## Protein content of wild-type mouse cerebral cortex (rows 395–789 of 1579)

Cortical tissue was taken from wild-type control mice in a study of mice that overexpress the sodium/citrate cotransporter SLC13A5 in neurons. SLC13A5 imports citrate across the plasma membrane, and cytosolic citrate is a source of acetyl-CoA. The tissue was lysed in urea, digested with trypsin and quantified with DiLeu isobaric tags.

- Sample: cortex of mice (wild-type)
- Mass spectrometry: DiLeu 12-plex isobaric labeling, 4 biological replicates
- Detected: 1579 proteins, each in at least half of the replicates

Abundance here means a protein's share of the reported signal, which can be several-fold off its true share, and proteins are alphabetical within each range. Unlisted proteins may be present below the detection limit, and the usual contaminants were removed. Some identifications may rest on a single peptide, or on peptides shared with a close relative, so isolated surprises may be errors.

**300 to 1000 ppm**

- Abhd16a
- Abi1
- Acaa2
- Acadl
- Acat2
- Acot13
- Acot7
- Acsl6
- Actc1
- Actr1b
- Adam22
- Adam23
- Add3
- Agfg1
- Agk
- Ahsa1
- Akr1a1
- Akr1b1
- Aldh1l1
- Aldh2
- Aldh6a1
- Ank3
- Anks1b
- Anp32a
- Anxa5
- Anxa7
- Ap1b1
- Ap1m1
- Ap2s1
- Ap3b2
- Apoa2
- Apob
- Arhgap1
- Arhgef2
- Atcay
- Atl1
- Atp5f1d
- Atp5me
- Atp5mk
- Atp5pf
- Atp5po
- Atp6v1f
- Atp6v1g2
- Bdh1
- Blmh
- Brk1
- Btbd17
- C2cd2l
- Cacna2d1
- Cacng8
- Cadm1
- Cadm2
- Cadm3
- Calb1
- Camk2d
- Cap1
- Capzb
- Cbr1
- Cct3
- Cct4
- Cct7
- Cd200
- Cd81
- Cdk5
- Cds2
- Celf2
- Cend1
- Chchd6
- Cisd1
- Clip2
- Cntnap1
- Col4a1
- Cops2
- Cops6
- Cotl1
- Cox5a
- Cox5b
- Cox6a1
- Cox6b1
- Cpne6
- Cryab
- Crym
- Csde1
- Csnk2a1
- Csnk2b
- Cspg5
- Cst3
- Ctbp1
- Ctnna2
- Ctnnd2
- Cttn
- Cul3
- Cyb5a
- Cyb5r3
- Cycs
- Cyrib
- Dars1
- Dbi
- Dctn1
- Dctn2
- Ddb1
- Ddx3x
- Ddx5
- Decr1
- Dgkb
- Dhx9
- Diras2
- Dlg1
- Dlst
- Dmtn
- Dnaja1
- Dnaja2
- Dpp6
- Dusp3
- Dync1li1
- Dynll2
- Echs1
- Eef1a2
- Eef1b
- Eef1g
- Eif2s3x
- Eif4b
- Eif4h
- Epn1
- Etfa
- Etfb
- Ezr
- Fbxo2
- Fech
- Fkbp4
- Flot2
- Frrs1l
- Fus
- Gabarapl1
- Gabra1
- Gabrg2
- Gad1
- Gas7
- Gcat
- Gdi2
- Gja1
- Gk
- Gnaq
- Gnaz
- Gnb2
- Gnb4
- Gnb5
- Gng12
- Gng2
- Gng3
- Gng7
- Gphn
- Gpr158
- Gprc5b
- Grm3
- Gsk3b
- Gsn
- Gstm5
- Gstp1
- H1-3
- H3-3a
- Hadha
- Hadhb
- Hagh
- Hapln1
- Hmgb1
- Hnrnpa1
- Hnrnpc
- Hnrnpf
- Hnrnph2
- Hpca
- Hpcal4
- Hras
- Hspa1a
- Idh1
- Idh2
- Impa1
- Inpp4a
- Iqsec1
- Kcnab2
- Khdrbs1
- Kiaa0513
- Kif5c
- Kpnb1
- L1cam
- Lancl1
- Letm1
- Lonp1
- Lrp1
- Ly6h
- Madd
- Map4
- Mapk3
- Mapre3
- Marcks
- Mcm3ap
- Mff
- Mif
- Mink1
- Mtco1
- Mtco2
- Mtpn
- Myh9
- Myl12b
- Myl6
- Nap1l1
- Napa
- Nars1
- Ncam2
- Ncan
- Ncl
- Ndufa13
- Ndufa5
- Ndufa6
- Ndufa9
- Ndufb4
- Ndufb6
- Ndufb7
- Ndufb8
- Ndufs4
- Ndufs5
- Ndufs6
- Ndufs7
- Ndufs8
- Ndufv2
- Nebl
- Necap1
- Negr1
- Ngef
- Nherf1
- Nipsnap1
- Nme2
- Nono
- Npm1
- Nptx1
- Nptxr
- Nrxn3
- Ogt
- Omg
- P4hb
- Pabpc1
- Pafah1b1
- Pals2
- Pcbp1
- Pcbp2
- Pclo
- Pcsk1n
- Pde1b
- Pdhx
- Pdxk
- Pdxp
- Pea15
- Pfn2
- Pgd
- Phb1
- Phyhipl
- Pip4k2a
- Pip5k1c
- Pitpna
- Ppa1
- Ppfia3
- Ppib
- Ppm1a
- Ppm1e
- Ppme1
- Ppp1cb
- Ppp1r1a
- Ppp1r7
- Ppp3cb
- Ppp5c
- Prdx6
- Prep
- Prkaca
- Prkar1a
- Prkar2a
- Prkce
- Prnp
- Prrt2
- Prxl2a
- Psap
- Psd3
- Psma1
- Psma4
- Psma6
- Psmb2
- Psmb3
- Psmb5
- Psmb6
- Psmc5
- Psmd1
- Psmd7
- Ptges3
- Ptpn11
- Ptprz1
- Pura
- Qdpr
- Rab10
- Rab11b
- Rab1a
- Rab35
- Rab5c
- Rab6b
- Rap2a
- Rars1
- Rbmxl1
- Rcn2
- Rgs7
- Rhoa
- Rhob
- Rpl10a
- Rpl11
- Rpl12
- Rpl15
- Rpl28
- Rpl4
- Rpl7
- Rplp0
- Rplp2
- Rps10
- Rps12
- Rps14
- Rps19
- Rps20
- Rps4x
- Rps8
- Rpsa
- Rtn3
- Rufy3
- Samm50
- Sars1
- Scamp1
- Scn2a
- Sec22b
- Septin2
- Septin8
- Septin9
- Sfpq
- Sfxn5
- Sgip1
- Sh3glb2
- Shank2
- Shank3
- Skp1
- Slc25a3
- Slc32a1
- Slc44a1
- Slc4a10
- Slc6a1
- Slc6a17
- Slc9a1
- Srsf1
- Stk39
- Strap
- Suclg1
- Syngr3
- Taldo1
- Tceal5
- Tcp1
- Tf
- Timm9
- Tpm3
- Tpp2
- Tpt1
- Trim2
- Tspan2
- Tst
- Tubal3
- Tubb4a
- Tubb5
- Txn
- Txnl1
- Ubqln2
- Ugp2
- Uqcrb
- Uqcrfs1
- Uqcrh
- Usp7
- Usp9x
- Vapa
- Vat1l
- Vcan
- Vps26b
- Wars1
- Wasf1
- Yars1
- Ywhab
- Ywhah
- Ywhaq

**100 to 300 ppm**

- Cops4
- Elob
- Hnrnpa0
- Lin7a
- Maob
- mt-Co3
- Srsf7